Title: Anionic metabolites in human blood plasma from a chronic kidney disease cohort (reversed-phase, negative mode) (1 to 156 of 312)

Plasma from adults enrolled in a US chronic kidney disease cohort was profiled with an untargeted LC-MS/MS platform to search for metabolites that reflect measured glomerular filtration rate. This basic, negative-ion reversed-phase method favours acidic compounds: fatty acids, bile acids, steroid conjugates and sulfated or glucuronidated breakdown products.

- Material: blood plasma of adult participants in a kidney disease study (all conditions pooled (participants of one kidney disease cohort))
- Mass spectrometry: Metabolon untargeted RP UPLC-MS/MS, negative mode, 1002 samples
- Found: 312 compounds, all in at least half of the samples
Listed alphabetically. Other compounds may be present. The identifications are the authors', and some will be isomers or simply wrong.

{"name": "1,3,7-Trimethyluric acid", "seen_in": "543/1002"}
{"name": "1,3-Dimethyluric acid", "seen_in": "719/1002"}
{"name": "1,5-Anhydroglucitol", "seen_in": "1002/1002"}
{"name": "1,7-Dimethyluric acid", "seen_in": "833/1002"}
{"name": "1-Methylxanthine", "seen_in": "610/1002"}
{"name": "11-Ketoetiocholanolone glucuronide", "seen_in": "773/1002"}
{"name": "12,13-DiHOME", "seen_in": "558/1002"}
{"name": "12-HETE", "seen_in": "954/1002"}
{"name": "12-HHTrE", "seen_in": "742/1002"}
{"name": "13-HODE or 9-HODE", "seen_in": "1002/1002"}
{"name": "15-Methylpalmitic acid", "seen_in": "767/1002"}
{"name": "16-Hydroxypalmitic acid", "seen_in": "1002/1002"}
{"name": "16alpha-Hydroxy-DHEA 3-sulfate", "seen_in": "996/1002"}
{"name": "17-Methylstearic acid", "seen_in": "998/1002"}
{"name": "17alpha-Hydroxypregnanolone glucuronide", "seen_in": "595/1002"}
{"name": "2'-Deoxyuridine", "seen_in": "562/1002"}
{"name": "2'-O-Methyluridine", "seen_in": "981/1002"}
{"name": "2,3-Dihydroxy-2-methylbutyric acid", "seen_in": "977/1002"}
{"name": "2-Aminoadipic acid", "seen_in": "987/1002"}
{"name": "2-Aminophenol sulfate", "seen_in": "996/1002"}
{"name": "2-Furoylglycine", "seen_in": "959/1002"}
{"name": "2-Hydroxy-3-methylvaleric acid", "seen_in": "999/1002"}
{"name": "2-Hydroxydecanoic acid", "seen_in": "1002/1002"}
{"name": "2-Hydroxyhexanoic acid", "seen_in": "541/1002"}
{"name": "2-Hydroxyisocaproic acid", "seen_in": "987/1002"}
{"name": "2-Hydroxyisovaleric acid", "seen_in": "1002/1002"}
{"name": "2-Hydroxyoctanoic acid", "seen_in": "977/1002"}
{"name": "2-Hydroxypalmitic acid", "seen_in": "1002/1002"}
{"name": "2-Hydroxystearic acid", "seen_in": "1002/1002"}
{"name": "2-Methylcitric acid or Homocitric acid", "seen_in": "1002/1002"}
{"name": "21-Hydroxypregnenolone disulfate", "seen_in": "994/1002"}
{"name": "3,4-Methyleneheptanoic acid", "seen_in": "696/1002"}
{"name": "3,7-Dimethyluric acid", "seen_in": "568/1002"}
{"name": "3-(3-Hydroxyphenyl)propionic acid", "seen_in": "541/1002"}
{"name": "3-(3-Hydroxyphenyl)propionic acid sulfate", "seen_in": "545/1002"}
{"name": "3-(4-Hydroxyphenyl)lactic acid", "seen_in": "1002/1002"}
{"name": "3-Acetylphenol sulfate", "seen_in": "619/1002"}
{"name": "3-Hydroxydecanoic acid", "seen_in": "1002/1002"}
{"name": "3-Hydroxydodecanoic acid", "seen_in": "999/1002"}
{"name": "3-Hydroxyhexanoic acid", "seen_in": "999/1002"}
{"name": "3-Hydroxyhippuric acid", "seen_in": "988/1002"}
{"name": "3-Hydroxyisovaleric acid", "seen_in": "998/1002"}
{"name": "3-Hydroxyoctanoic acid", "seen_in": "994/1002"}
{"name": "3-Hydroxypyridine sulfate", "seen_in": "991/1002"}
{"name": "3-Hydroxysebacic acid", "seen_in": "767/1002"}
{"name": "3-Methoxycatechol sulfate", "seen_in": "885/1002"}
{"name": "3-Methoxytyramine sulfate", "seen_in": "738/1002"}
{"name": "3-Methyl-2-oxobutanoic acid", "seen_in": "994/1002"}
{"name": "3-Methyl-2-oxopentanoic acid", "seen_in": "1002/1002"}
{"name": "3-Methylcatechol sulfate", "seen_in": "981/1002"}
{"name": "3-Methylhistidine", "seen_in": "1002/1002"}
{"name": "3-Methylxanthine", "seen_in": "787/1002"}
{"name": "3-Phenylpropanoic acid", "seen_in": "932/1002"}
{"name": "3beta,7alpha-Dihydroxy-5-cholestenoic acid", "seen_in": "984/1002"}
{"name": "3beta-Hydroxy-5-cholestenoic acid", "seen_in": "999/1002"}
{"name": "4-Acetamidobenzoic acid", "seen_in": "512/1002"}
{"name": "4-Acetylphenol sulfate", "seen_in": "615/1002"}
{"name": "4-Allylphenol sulfate", "seen_in": "993/1002"}
{"name": "4-Ethylphenyl sulfate", "seen_in": "996/1002"}
{"name": "4-HDoHE", "seen_in": "1002/1002"}
{"name": "4-Hydroxychlorothalonil", "seen_in": "825/1002"}
{"name": "4-Hydroxycoumarin", "seen_in": "694/1002"}
{"name": "4-Hydroxyhippuric acid", "seen_in": "1002/1002"}
{"name": "4-Hydroxyphenylacetylglutamine", "seen_in": "904/1002"}
{"name": "4-Methyl-2-oxopentanoic acid", "seen_in": "1002/1002"}
{"name": "4-Methylcatechol sulfate", "seen_in": "1002/1002"}
{"name": "4-Pyridoxic acid", "seen_in": "1002/1002"}
{"name": "4-Vinylguaiacol sulfate", "seen_in": "692/1002"}
{"name": "4-Vinylphenol sulfate", "seen_in": "1002/1002"}
{"name": "5-Bromotryptophan", "seen_in": "978/1002"}
{"name": "5-HEPE", "seen_in": "997/1002"}
{"name": "5-HETE", "seen_in": "994/1002"}
{"name": "5-Hydroxyhexanoic acid", "seen_in": "823/1002"}
{"name": "5-Hydroxyindole sulfate", "seen_in": "721/1002"}
{"name": "5-Methyluridine", "seen_in": "1002/1002"}
{"name": "5alpha-Androstane-3alpha,17beta-diol 17-glucuronide", "seen_in": "503/1002"}
{"name": "5alpha-Androstane-3alpha,17beta-diol disulfate", "seen_in": "642/1002"}
{"name": "5alpha-Androstane-3alpha,17beta-diol monosulfate", "seen_in": "865/1002"}
{"name": "5alpha-Androstane-3beta,17alpha-diol disulfate", "seen_in": "741/1002"}
{"name": "5alpha-Androstane-3beta,17beta-diol disulfate", "seen_in": "992/1002"}
{"name": "5alpha-Androstane-3beta,17beta-diol monosulfate", "seen_in": "722/1002"}
{"name": "5alpha-Pregnane-3beta,20alpha-diol disulfate", "seen_in": "976/1002"}
{"name": "5alpha-Pregnane-3beta,20alpha-diol monosulfate", "seen_in": "939/1002"}
{"name": "5alpha-Pregnane-3beta,20beta-diol monosulfate", "seen_in": "923/1002"}
{"name": "6-Hydroxyindole sulfate", "seen_in": "999/1002"}
{"name": "6-Oxopiperidine-2-carboxylic acid", "seen_in": "977/1002"}
{"name": "7-Hydroxyindole sulfate", "seen_in": "595/1002"}
{"name": "7-Methyluric acid", "seen_in": "574/1002"}
{"name": "7alpha-Hydroxy-3-oxo-4-cholestenoic acid", "seen_in": "1002/1002"}
{"name": "8-Hydroxyoctanoic acid", "seen_in": "939/1002"}
{"name": "9,10-DiHOME", "seen_in": "551/1002"}
{"name": "Acetaminophen sulfate", "seen_in": "522/1002"}
{"name": "Aconitic acid", "seen_in": "1002/1002"}
{"name": "Adenosine", "seen_in": "885/1002"}
{"name": "Androstanediol monosulfate", "seen_in": "531/1002"}
{"name": "Androstenediol disulfate", "seen_in": "1002/1002"}
{"name": "Androstenediol monosulfate", "seen_in": "994/1002"}
{"name": "Androsterone sulfate", "seen_in": "998/1002"}
{"name": "Arachidonic acid", "seen_in": "1002/1002"}
{"name": "Azelaic acid", "seen_in": "1002/1002"}
{"name": "Benzoic acid", "seen_in": "545/1002"}
{"name": "beta-Citrylglutamic acid", "seen_in": "997/1002"}
{"name": "C-Glycosyltryptophan", "seen_in": "1002/1002"}
{"name": "Catechol sulfate", "seen_in": "1002/1002"}
{"name": "Chenodeoxycholic acid", "seen_in": "780/1002"}
{"name": "Cholic acid", "seen_in": "969/1002"}
{"name": "Cinnamoylglycine", "seen_in": "956/1002"}
{"name": "Citric acid", "seen_in": "1002/1002"}
{"name": "CMPF", "seen_in": "1002/1002"}
{"name": "Cortisol", "seen_in": "1002/1002"}
{"name": "Cortisone", "seen_in": "994/1002"}
{"name": "Cytidine", "seen_in": "876/1002"}
{"name": "Deoxycholic acid", "seen_in": "890/1002"}
{"name": "DHA", "seen_in": "1002/1002"}
{"name": "DHEA sulfate", "seen_in": "1002/1002"}
{"name": "Dihydroferulic acid", "seen_in": "524/1002"}
{"name": "Docosanedioic acid", "seen_in": "901/1002"}
{"name": "Dodecanedioic acid", "seen_in": "998/1002"}
{"name": "Dopamine 3-O-sulfate", "seen_in": "1002/1002"}
{"name": "Eicosanedioic acid", "seen_in": "995/1002"}
{"name": "EPA", "seen_in": "1002/1002"}
{"name": "Epiandrosterone sulfate", "seen_in": "992/1002"}
{"name": "Etiocholanolone glucuronide", "seen_in": "986/1002"}
{"name": "Eugenol sulfate", "seen_in": "960/1002"}
{"name": "FA 10:0", "seen_in": "1002/1002"}
{"name": "FA 11:1", "seen_in": "1002/1002"}
{"name": "FA 12:0", "seen_in": "1002/1002"}
{"name": "FA 12:1", "seen_in": "994/1002"}
{"name": "FA 14:1", "seen_in": "1002/1002"}
{"name": "FA 16:2", "seen_in": "996/1002"}
{"name": "FA 17:0", "seen_in": "1002/1002"}
{"name": "FA 17:1", "seen_in": "1002/1002"}
{"name": "FA 18:3", "seen_in": "1002/1002"}
{"name": "FA 19:1", "seen_in": "1002/1002"}
{"name": "FA 20:0", "seen_in": "1002/1002"}
{"name": "FA 20:1", "seen_in": "1002/1002"}
{"name": "FA 20:2", "seen_in": "1002/1002"}
{"name": "FA 20:3", "seen_in": "1002/1002"}
{"name": "FA 22:1", "seen_in": "1002/1002"}
{"name": "FA 22:2", "seen_in": "1002/1002"}
{"name": "FA 22:4", "seen_in": "992/1002"}
{"name": "FA 22:5", "seen_in": "1002/1002"}
{"name": "FA 7:0", "seen_in": "959/1002"}
{"name": "FA 8:0", "seen_in": "643/1002"}
{"name": "gamma-CEHC", "seen_in": "995/1002"}
{"name": "gamma-CEHC glucuronide (tentative)", "seen_in": "908/1002"}
{"name": "Glycerol", "seen_in": "1002/1002"}
{"name": "Glycochenodeoxycholic acid", "seen_in": "1002/1002"}
{"name": "Glycochenodeoxycholic acid glucuronide", "seen_in": "908/1002"}
{"name": "Glycochenodeoxycholic acid sulfate", "seen_in": "925/1002"}
{"name": "Glycocholenic acid sulfate (tentative)", "seen_in": "1002/1002"}
{"name": "Glycocholic acid", "seen_in": "998/1002"}
{"name": "Glycodeoxycholic acid", "seen_in": "721/1002"}
{"name": "Glycodeoxycholic acid sulfate", "seen_in": "931/1002"}
{"name": "Glycohyocholic acid", "seen_in": "799/1002"}
{"name": "Glycolithocholic acid", "seen_in": "620/1002"}

Many of the detected compounds are gut-microbial or dietary products conjugated by the host, such as p-cresol sulfate, indoxyl sulfate, phenylacetylglutamine and hippuric acid. These solutes build up in the blood when kidney function declines. The list also contains sulfated androgen and pregnane steroids, primary and secondary bile acids, and exogenous compounds reflecting individual exposures, including acetaminophen sulfate, caffeine metabolites and perfluorooctanesulfonic acid.